## Reticulocalbin-2 (Rcn2), Rattus norvegicus

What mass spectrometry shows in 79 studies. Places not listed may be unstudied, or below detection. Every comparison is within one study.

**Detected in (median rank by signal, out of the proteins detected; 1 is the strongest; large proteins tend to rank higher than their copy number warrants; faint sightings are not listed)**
- RCS cells — no. 280 of 3400 (1 study)
- prefrontal cortex — no. 41 of 64 (1 study)
- cardiac fibroblasts — no. 300 of 2800 (1 study)
- visual cortex — no. 310 of 1900 (1 study)
- prostate — no. 460 of 3900 (1 study)
- cortical neurons — no. 610 of 4700 (1 study)
- neurointermediate lobe of pituitary — no. 780 of 7400 (2 studies, 580 to 990)
- bone marrow mesenchymal stromal cells — no. 840 of 7300 (1 study)
- R28 cells — no. 690 of 4200 (1 study)
- spinal cord — no. 950 of 6200 (3 studies, 940 to 3200)
- cardiomyocyte-neuron co-culture — no. 650 of 2500 (1 study)
- medial amygdala — no. 880 of 4500 (1 study)
- medial prefrontal cortex — no. 1000 of 4500 (1 study)
- testis — no. 830 of 3000 (4 studies, 810 to 1200)
- neocortex — no. 880 of 3300 (1 study)
- hippocampus — no. 1000 of 4400 (9 studies, middle half 910 to 1300)
- primitive heart tube — no. 1300 of 7100 (1 study)
- cardiomyocytes — no. 950 of 3500 (4 studies, 480 to 1700)
- spinal dorsal horn — no. 670 of 1700 (1 study)
- nucleus accumbens — no. 1300 of 5900 (2 studies, 1000 to 1600)
- glomerulus — no. 1400 of 6200 (1 study)
- INS-1 832/13 cells — no. 1000 of 3200 (1 study)
- lateral septum — no. 1100 of 3800 (1 study)
- ependymal cells — no. 620 of 1100 (1 study)
- heart primordium — no. 1600 of 7200 (1 study)
- PC12 cells — no. 1200 of 3600 (1 study)
- brain — no. 1200 of 3000 (8 studies, middle half 820 to 1400)
- atrial cardiomyocytes — no. 1400 of 4400 (1 study)
- spleen — no. 1200 of 2600 (1 study)
- cerebellar white matter — no. 1700 of 4900 (1 study)
- cerebellum molecular layer — no. 1800 of 5100 (1 study)
- astrocytes — no. 1600 of 3700 (1 study)
- kidney tubules — no. 2100 of 5900 (1 study)
- frontal cortex — no. 2100 of 5800 (2 studies, 680 to 3600)
- oligodendrocyte precursor cells — no. 1600 of 3400 (1 study)
- kidney — no. 2300 of 6200 (4 studies, 1700 to 3000)
- ovary — no. 1400 of 2400 (1 study)
- lung — no. 2100 of 5100 (3 studies, 1300 to 4300)
- INS-1E cells — no. 2600 of 6300 (2 studies, 1400 to 3800)
- heart — no. 2700 of 6400 (3 studies, 860 to 3600)
- liver — no. 2400 of 4600 (3 studies, 1500 to 4100)
- skeletal muscle — no. 2100 of 3400 (1 study)
- cerebral cortex — no. 2300 of 3900 (1 study)
- trigeminal ganglion — no. 2600 of 4800 (1 study)
- left atrium — no. 2900 of 5600 (1 study)
- right atrium — no. 2900 of 5700 (1 study)
- INS-1 cells — no. 2800 of 5000 (1 study)
- cultured neuronal cells — no. 3100 of 6300 (1 study)
- heart left ventricle — no. 2600 of 3900 (1 study)
- right ventricle — no. 3200 of 5300 (1 study)
- Sertoli cells — no. 3000 of 4400 (1 study)
- left ventricle — no. 3500 of 5400 (1 study)

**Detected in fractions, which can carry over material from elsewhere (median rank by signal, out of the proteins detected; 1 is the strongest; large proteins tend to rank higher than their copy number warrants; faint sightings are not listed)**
- spermatids, manchette — no. 140 of 1700 (1 study)
- cardiomyocytes, membranes and myofilaments — no. 130 of 1500 (1 study)
- hippocampus, synaptoneurosomes — no. 480 of 3800 (1 study)
- prefrontal cortex, non-synaptic mitochondria — no. 250 of 960 (1 study)
- PC12 cells, culture medium — no. 320 of 1200 (1 study)
- INS-1E cells, membranes — no. 1100 of 9300 (1 study)
- cultured neurons, membranes — no. 580 of 2300 (1 study)
- INS-1E cells, nucleus — no. 2000 of 9300 (1 study)

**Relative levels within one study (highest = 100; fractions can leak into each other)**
- testis 100, brain 75, spleen 43, lung 33, down to liver 9
- testis 100, lung 28, skeletal muscle 28, kidney 16
- tumor cell spheroids 100, angiotumoroids 51, microvascular fragment spheroids 39
- fractions of INS-1E cells: membranes 100, nucleus 54, whole 18, cytoplasm 3

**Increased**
- bile acid diet (1% w/w, 10 days) vs control diet [colonic epithelial cells isolated from male Wistar Munich rats]: 1.4× (n=5)
- 3 days of differentiation vs undifferentiated myoblasts [membrane-enriched fraction of rat L6 myoblast cell line differentiated into myotubes]: 1.5× (n=3)
- 7-day myotubes vs undifferentiated myoblasts [membrane-enriched fraction of rat L6 myoblast cell line differentiated into myotubes]: 2.6× (n=3)
- Tbx18 transduction vs GFP transduction [neonatal rat ventricular myocytes in culture]: 1.9× (n=5)

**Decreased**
- angiotumoroid (tumor cells plus microvascular fragments) vs tumor cell spheroid [angiotumoroids of primary rat breast tumor cells co-cultured with adipose-derived microvascular fragments in low-attachment culture vs spheroids of primary rat breast tumor cells grown in low-attachment culture]: 1.8× (n=4)
- thapsigargin 200 nM (16 h) vs untreated [rat INS-1E insulinoma cells]: 7.3× (n=2)
- thapsigargin 200 nM (24 h) vs untreated [rat INS-1E insulinoma cells]: 9× (n=2)

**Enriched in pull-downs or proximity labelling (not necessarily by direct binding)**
- Lys63-ubiquitin pull-down vs control pull-down [pull-downs from primary rat cortical neuron cultures]: 7.9× (n=3)
- UV crosslinking vs no UV, after pacSph labelling [streptavidin pull-downs of pacSph-labelled sphingolipid-protein complexes from Sgpl1-knockout rat Ins1E cells]: 3.7× (n=4, technical repeats)
- PDE3A1-mCherry pull-down vs mCherry alone [RFP-Trap pull-downs from neonatal rat ventricular myocytes]: quantified only in PDE3A1 bait (n=3)
- PDE3A2-mCherry pull-down vs mCherry alone [RFP-Trap pull-downs from neonatal rat ventricular myocytes]: quantified only in PDE3A2 bait (n=3)

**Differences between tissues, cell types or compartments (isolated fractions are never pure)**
- cardiac fibroblasts vs cardiomyocytes [Rattus norvegicus]: 3.4× higher (n=3)
- cytoplasm vs total lysate [Rattus norvegicus INS-1E cells]: 8.4× lower (n=3)
- membrane fraction vs total lysate [Rattus norvegicus INS-1E cells]: 4.5× higher (n=3)
- nucleus vs total lysate [Rattus norvegicus INS-1E cells]: 2.9× higher (n=3)
- left atrium vs left ventricle [heart tissue of rats]: 1.9× higher (n=3)
- liver vs brain [Rattus norvegicus]: 9.2× lower (n=8, technical repeats)
- lung vs kidney [Rattus norvegicus]: 1.6× higher (n=4)
- leg muscle vs kidney [Rattus norvegicus]: 1.8× higher (n=4)
- testis vs liver, both fresh frozen [Rattus norvegicus]: 3.9× higher (n=4)
- testis vs kidney [Rattus norvegicus]: 6.4× higher (n=4)